**Mus musculus Erf, ETS domain-containing transcription factor ERF**

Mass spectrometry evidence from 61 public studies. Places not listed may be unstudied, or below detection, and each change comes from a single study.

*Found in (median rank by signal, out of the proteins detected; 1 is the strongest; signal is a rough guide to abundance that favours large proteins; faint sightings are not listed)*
- blastocyst — #1600 of 4400 (3 studies, 1400 to 3200)
- E0771 cells — #2600 of 6000 (1 study)
- NCU10K cells — #2300 of 3600 (1 study)
- microglia — #3300 of 6700 (2 studies, 2600 to 3900)
- Hepa 1-6 cells — #3700 of 7800 (1 study)
- lung adenocarcinoma cells — #3100 of 5500 (1 study)
- embryonic stem cells — #3300 of 5900 (14 studies, middle half 2800 to 3700)
- NIH-3T3 cells — #3600 of 6800 (1 study)
- CGR8 cells — #3600 of 6000 (1 study)
- immortalized bone marrow-derived macrophages — #3400 of 5100 (1 study)
- hippocampus — #4200 of 7100 (2 studies, 3300 to 5100)
- ML-1 cells — #4200 of 7000 (1 study)
- embryonic fibroblasts — #4700 of 8500 (4 studies, 4300 to 4900)
- muscle stem cells — #4300 of 6900 (1 study)
- fibroblasts — #4700 of 7900 (1 study)
- somites — #4700 of 7800 (1 study)
- CD8+ T cells — #4600 of 7200 (2 studies, 3700 to 5500)
- posterior presomitic mesoderm — #4900 of 7800 (1 study)
- primary neurons — #5400 of 9200 (1 study)
- podocytes — #4900 of 7400 (1 study)
- cultured microglia — #4900 of 7000 (1 study)
- hepatoma cells — #5500 of 8600 (1 study)
- anterior presomitic mesoderm — #5300 of 7800 (1 study)
- hippocampal neurons — #5400 of 8000 (1 study)

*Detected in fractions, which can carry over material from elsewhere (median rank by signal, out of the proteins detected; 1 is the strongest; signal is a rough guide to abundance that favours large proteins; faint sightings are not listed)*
- brain microvessels, microvascular fragments — #2300 of 9100 (1 study)

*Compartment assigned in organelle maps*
- cytoplasm (UniProt gives nucleus) — liver

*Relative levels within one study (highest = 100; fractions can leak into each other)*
- microglia 100, cultured microglia 40
- frontal cortex 100, olfactory bulb 92, hippocampus 92, striatum 64, down to cerebellum 24

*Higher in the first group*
- B cells purified from lymph nodes of adult C57BL/6 mice | anti-IgM + IL-4 (40 h) vs naive | quantified only in IgM + IL-4 (n=3)
- blastocysts from C57BL/6J female x PWK/PhJ male mice, cultured in vitro from 8-cell embryos vs full-grown oocytes of C57BL/6J female mice | blastocyst vs full-grown oocyte | quantified only in Blastocyst (n=2)
- cytoplasmic fraction of bone marrow cells from INR leukemic mice co-cultured with bone marrow endothelial cells | Compound 27 Elovl1 inhibitor (5 days) vs vehicle | 1.7× (n=3)
- CD8+ T cells from wild-type mice | CD3/CD28 stimulation for 48 h vs not stimulated, Foxk1 knockout | 2.3× (n=4)
- mouse E14Tg2a embryonic stem cells | serum/LIF steady state vs 2iL ground state | 1.8× (n=3)
- mouse E14Tg2a embryonic stem cells | 2iL to serum/LIF for 1 day vs 2iL | 4.2× (n=3)
- mouse E14Tg2a embryonic stem cells | CHIR99021 only (PD0325901 withdrawn) for 1 day vs 2iL | 1.6× (n=3)
- primary hepatocytes isolated from mouse liver, cultured | Lrrc58 siRNA B vs scramble siRNA | 1.5× (n=5)
- mouse MH22a hepatoma cells | tirapazamine-resistant subline (kept in 5 µM tirapazamine) vs parental line | 1.3× (n=3)

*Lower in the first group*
- decellularized extracellular matrix of colon from mice | DSS colitis day 80 vs healthy | 3× (n=5)
- mouse embryonic fibroblasts and early iPSC colonies during reprogramming with Yamanaka factors | CYLD-deficient vs wild-type, day 3 of reprogramming | 2.3× (n=3)
- mouse embryonic stem cells (E14TG2a) differentiated towards epiblast-like cells | 24 h of epiblast-like cell induction vs untreated | 1.9× (n=4)
- mouse embryonic stem cells (E14TG2a) differentiated towards epiblast-like cells | 48 h of epiblast-like cell induction vs untreated | 2× (n=4)
- mouse embryonic stem cells (E14TG2a) differentiated towards epiblast-like cells | 72 h of epiblast-like cell induction vs untreated | 2.8× (n=4)
- mouse E14Tg2a embryonic stem cells | PD0325901 only (CHIR99021 withdrawn) for 3 days vs 2iL | 1.9× (n=3)
- 46C mouse embryonic stem cells | 2i + LIF medium vs serum + LIF medium | 1.5× (n=2)
- hippocampus of 10-week-old male mice | CMTR1 conditional knockout (Emx1-Cre) vs wild type | 1.4× (n=4)
- cultured primary mouse mast cells | IL-4 and IL-33 vs untreated | 1.8× (n=4)
- cultured primary mouse mast cells | IgE, IL-4 and IL-33 vs untreated | 2.1× (n=4)
- primary hepatocytes isolated from liver of adult male C57BL/6NTac mice and 2D-cultured vs liver of adult male C57BL/6NTac mice | 24 h 2D culture of primary hepatocytes vs whole liver | 2.6× (n=8)

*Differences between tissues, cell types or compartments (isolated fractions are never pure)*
- Mus musculus | cerebellum vs frontal cortex | 3.9× lower (n=8)
- mouse neural stem cells | nucleus vs cytosol | 1.6× higher (n=4)

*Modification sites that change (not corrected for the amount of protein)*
- S185 phosphorylation (P70459): ULK1/ULK2 double knockout mouse embryonic fibroblasts | HBSS starvation (1 h) vs fed DMEM, in ULK1-re-expressing cells | 2.9× lower (n=5)
- S185 phosphorylation (UID43598): mouse IB10 embryonic stem cells | 0.1 Gy X-rays vs unirradiated, 0.5 h after irradiation | 2.2× lower (n=6)
- S187 phosphorylation (UID43599): mouse IB10 embryonic stem cells | 0.1 Gy X-rays vs unirradiated, 0.5 h after irradiation | 1.8× lower (n=6)
- S21 phosphorylation (P70459): Erk1-knockout, Erk2-null mouse embryonic stem cells expressing analogue-sensitive Erk2 Q103A and inducible cRAF-ErT2 | 4OHT induction of cRAF-ErT2 (2 h) vs non-induced, both with DMSO | 3.9× higher (n=3)
- S21 phosphorylation (P70459): Erk1-knockout, Erk2-null mouse embryonic stem cells expressing analogue-sensitive Erk2 Q103A and inducible cRAF-ErT2 | 1-NM-PP1 vs DMSO pretreatment, both with 4OHT induction | 1.5× lower (n=3)
- S21 phosphorylation (P70459): hippocampus of adult male C57BL/6N mice | pilocarpine-induced status epilepticus vs mock treatment, both 4 h after, diazepam given to both | 1.5× higher (n=4)
- S21 phosphorylation (P70459): hippocampus of adult male C57BL/6N mice | pilocarpine-induced status epilepticus vs mock treatment, both 24 h after, diazepam given to both | 2.7× higher (n=4)
- S534 phosphorylation (P70459): ULK1/ULK2 double knockout mouse embryonic fibroblasts | HBSS starvation (1 h) vs fed DMEM, in ULK1-re-expressing cells | 2.4× lower (n=5)
- T357 phosphorylation (P70459): mouse embryonic stem cells grown in SILAC medium | etoposide (0.5 µM, 4 h) vs untreated | 1.6× higher (n=2)
- T529 phosphorylation (P70459): mouse 3T3-L1 adipocytes differentiated in culture | insulin (100 nM, 10 min) vs no insulin, in control cells | 7.6× higher (n=6)
- T529 phosphorylation (P70459): ULK1/ULK2 double knockout mouse embryonic fibroblasts | HBSS starvation (1 h) vs fed DMEM, in ULK1-re-expressing cells | 3.4× lower (n=5)
- T529 phosphorylation (P70459): Erk1-knockout, Erk2-null mouse embryonic stem cells expressing analogue-sensitive Erk2 Q103A and inducible cRAF-ErT2 | 4OHT induction of cRAF-ErT2 (2 h) vs non-induced, both with DMSO | 1.8× higher (n=3)
- T529 phosphorylation (UID66894): mouse IB10 embryonic stem cells | 1 Gy X-rays vs unirradiated, 5 min after irradiation | 2× lower (n=6)
- T7 phosphorylation (P70459): mouse embryonic stem cells grown in SILAC medium | etoposide (0.5 µM, 4 h) vs untreated | 1.8× higher (n=2)